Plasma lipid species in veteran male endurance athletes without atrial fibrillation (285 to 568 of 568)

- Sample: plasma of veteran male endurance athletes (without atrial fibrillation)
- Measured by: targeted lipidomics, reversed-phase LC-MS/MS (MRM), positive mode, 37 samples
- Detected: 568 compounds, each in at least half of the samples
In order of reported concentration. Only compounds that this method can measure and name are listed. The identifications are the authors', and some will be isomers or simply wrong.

285. PC 33:0
286. DE 20:5
287. CE 20:4;O
288. PC O-40:5
289. GM3 18:1;O2/22:0
290. TG 54:0
291. PC P-18:0/18:2
292. LPC 17:1
293. Hex2Cer 18:1;O2/24:1
294. PC O-18:0/18:2
295. PS 36:1
296. CE 20:0
297. TG O-52:1
298. DG 14:0_16:0
299. PC O-18:1/18:1
300. DG 14:0_18:2
301. DE 22:6
302. PI 18:1_18:2
303. PE P-16:0/22:4
304. SM 18:2;O2/18:1
305. SM 17:1;O2/14:0
306. TG O-54:3
307. LPE 22:6
308. PC 40:8
309. PC 17:0_22:6
310. Hex2Cer 18:1;O2/24:0
311. GM3 18:1;O2/24:1
312. S1P 18:1;O2
313. DG 16:0_22:6
314. PE O-18:0/22:6
315. PI 18:0_22:4
316. PE P-20:0/18:2
317. GM3 18:1;O2/16:0
318. TG O-54:2
319. PC 16:1_22:6
320. PE 16:0_20:5
321. Cer 18:2;O2/23:0
322. SM 37:2;O2
323. SM 44:3;O2
324. SM 18:2;O2/17:0
325. Cer 17:1;O2/24:0
326. PE P-20:0/22:6
327. Hex3Cer 18:1;O2/24:1
328. PC O-35:2
329. Cer 18:2;O2/24:1
330. HexCer 18:2;O2/24:0
331. Cer 18:2;O2/22:0
332. PC 15:0_22:6
333. Cer 18:0;O2/22:0
334. PC 28:0
335. PC P-18:0/22:5
336. PE P-18:1/20:3
337. TG O-50:3
338. DG 18:2_22:6
339. PE P-18:0/22:4
340. TG O-50:2
341. PI 16:0_16:1
342. PC P-16:0/18:3
343. PC 17:1_18:2
344. Cer 19:1;O2/24:1
345. GM3 18:1;O2/24:0
346. PE O-18:1/22:6
347. Cer 18:1;O2/16:0
348. SM 44:1;O2
349. Cer 18:0;O2/24:0
350. SHexCer 18:1;O2/24:1;O
351. Hex2Cer 16:1;O2/16:0
352. PC 14:0_22:6
353. SM 18:0;O2/14:0
354. PE P-20:0/18:1
355. PE P-15:0/22:6
356. PC 18:2_20:5
357. PI 38:6
358. PE O-18:0/22:5
359. PE P-20:1/20:4
360. TG O-52:0
361. PE O-34:1
362. PC P-18:1/18:1
363. PC P-18:0/22:6
364. PI 18:0_20:2
365. SHexCer 18:1;O2/24:1
366. Hex2Cer 18:2;O2/24:1
367. LPC 20:1
368. TG O-54:4
369. Cer 19:1;O2/23:0
370. PE O-16:0/18:2
371. PC O-18:0/18:1
372. PE P-20:1/22:6
373. LPC O-18:0
374. LPC 20:2
375. PE O-36:5
376. Cer 16:1;O2/22:0
377. PC P-18:1/22:6
378. DG 16:0_22:5
379. CE 24:1
380. Cer 18:1;O/24:0
381. Hex3Cer 18:1;O2/18:0
382. Hex3Cer 18:1;O2/22:0
383. PC 39:5
384. CE 24:0
385. LPC O-24:0
386. Hex2Cer 18:1;O2/22:0
387. Cer 18:1;O2/20:0
388. PS 38:3
389. Cer 19:1;O2/22:0
390. Cer 18:0;O2/24:1
391. Cer 16:1;O2/23:0
392. PE 17:0_20:4
393. LPC 20:0
394. LPE 17:0
395. SHexCer 18:1;O2/24:0;O
396. PC 20:0_20:4
397. CE 22:1
398. LPC P-16:0
399. PI 16:0_16:0
400. PS 40:5
401. PC P-16:0/16:1
402. CE 24:4
403. PC 40:7
404. Cer 17:1;O2/24:1
405. GM3 18:1;O2/18:0
406. PE 18:0_22:4
407. SHexCer 18:1;O2/16:0;O
408. CE 22:0
409. HexCer 16:1;O2/24:0
410. HexCer 18:1;O2/20:0
411. PC O-34:4
412. PC 38:7
413. PS 36:2
414. Cer 16:1;O2/24:1
415. PE 16:0_18:3
416. PE 17:0_18:2
417. SHexCer 18:1;O2/24:0
418. CE 24:5
419. HexCer 18:1;O2/18:0
420. LPC O-24:1
421. S1P 18:2;O2
422. LPC 19:0
423. PE P-19:0/20:4
424. HexCer 16:1;O2/22:0
425. PS 40:6
426. SM 35:2;O2
427. Cer 18:1;O/22:0
428. PS 38:5
429. PE 36:0
430. PE P-18:1/22:4
431. PE O-18:1/18:2
432. PE P-15:0/20:4
433. Cer 17:1;O2/23:0
434. PI 17:0_18:2
435. S1P 16:1;O2
436. PC 36:6
437. Cer 17:1;O2/22:0
438. PE P-16:0/18:3
439. PE 16:0_16:1
440. Hex3Cer 18:1;O2/24:0
441. Hex2Cer 18:2;O2/16:0
442. PE 17:0_22:6
443. PE P-18:0/18:3
444. PC P-35:2
445. SM 34:3;O2
446. PE O-16:0/22:4
447. PC O-35:4
448. Cer 18:1;O/24:1
449. CAR 16:0
450. HexCer 18:2;O2/22:0
451. DE 16:0
452. PC 34:5
453. PC O-32:2
454. Cer 18:1;O2/26:0
455. CE 24:6
456. PI 20:0_20:4
457. LPC O-22:1
458. Cer 18:1;O2/18:0
459. PI 34:0
460. LPE P-18:0
461. LPC O-22:0
462. PE 17:0_18:1
463. LPC 24:0
464. LPC 22:4
465. Cer 18:1;O/20:0
466. HexCer 16:1;O2/20:0
467. PC P-15:0/20:4
468. Hex3Cer 18:1;O2/20:0
469. GM1 18:1;O2/16:0
470. PG 36:2
471. Hex2Cer 16:1;O2/24:1
472. PC P-16:0/14:0
473. Cer 18:0;O2/20:0
474. PC O-32:1
475. PC P-20:0/20:4
476. Hex2Cer 18:1;O2/18:0
477. PE P-18:1/18:3
478. Cer 18:0;O/22:0
479. Cer 18:0;O/24:0
480. Cer 18:1;O/23:0
481. PG 36:1
482. CAR 18:1
483. LPC O-20:0
484. Cer 18:0;O2/16:0
485. PC 35:5
486. PE O-16:0/20:3
487. LPC P-18:0
488. PC 36:4;O
489. Cer 18:0;O/24:1
490. S1P 18:0;O2
491. Cer 18:1;O2/21:0
492. Cer 18:2;O2/16:0
493. Hex2Cer 18:1;O2/20:0
494. PC O-16:0/18:0
495. Sphingosine
496. LPC 19:1
497. PE 16:1_20:4
498. Cer 20:1;O2/22:0
499. CAR 12:0
500. PC O-36:0
501. LPE P-16:0
502. CAR 14:1
503. LPC 22:0
504. LPC O-24:2
505. LPC O-20:1
506. PI 37:6
507. Cer 16:1;O2/20:0
508. PA 36:3
509. Cer 20:1;O2/24:1
510. Cer 16:1;O2/18:0
511. LPC P-17:0
512. PG 34:1
513. Cer 16:1;O2/16:0
514. Cer 17:1;O2/16:0
515. Cer 20:1;O2/24:0
516. PA 34:1
517. PE 16:0_16:0
518. PI 39:6
519. LPC 22:1
520. Cer 18:0;O/23:0
521. HexCer 16:1;O2/18:0
522. LPE P-18:1
523. PE 20:0_20:4
524. LPC P-18:1
525. PE 16:1_18:2
526. Cer 18:2;O2/18:0
527. Cer 18:2;O2/26:0
528. CAR 14:2
529. Cer 18:2;O2/20:0
530. HexCer 18:2;O2/18:0
531. Cer 20:1;O2/23:0
532. Cer 18:0;O/20:0
533. Cer 19:1;O2/20:0
534. PA 36:2
535. Sphingadienine
536. Cer 18:0;O2/18:0
537. PC 34:2;O
538. Cer 17:1;O2/18:0
539. LPC 26:0
540. CAR 16:1
541. PA 36:4
542. LPE P-20:0
543. HexCer 18:2;O2/20:0
544. Cer 19:1;O2/26:0
545. CAR 18:0
546. Cer 18:1;O2/14:0
547. CAR 18:2
548. CAR 13:0
549. Cer 20:1;O2/26:0
550. PA 36:1
551. Cer 18:1;O/18:0
552. Cer 17:1;O2/20:0
553. LPC 18:2;O
554. CAR 14:0
555. PIP 38:4
556. Cer 19:1;O2/18:0
557. CAR 15:0
558. CerP 18:1;O2/16:0
559. PC 44:12
560. CAR 17:0
561. Cer 18:1;O2/19:0
562. Cer 19:1;O2/16:0
563. Cer 18:2;O2/21:0
564. LPC P-20:0
565. LPC 22:6;O
566. Cer 18:2;O2/14:0
567. PA 40:6
568. LPC 20:4;O; seen in 36 of 37